ENSRNOG00000065543 (Histidine kinase/HSP90-like ATPase domain-containing protein) in Rattus norvegicus

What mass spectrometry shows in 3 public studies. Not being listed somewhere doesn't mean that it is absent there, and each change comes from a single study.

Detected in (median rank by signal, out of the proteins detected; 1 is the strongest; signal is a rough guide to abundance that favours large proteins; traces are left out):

submandibular gland | no. 560 of 4700 (1 study)
bone marrow mesenchymal stromal cells | no. 720 of 7300 (1 study)
testis | no. 3300 of 5600 (1 study)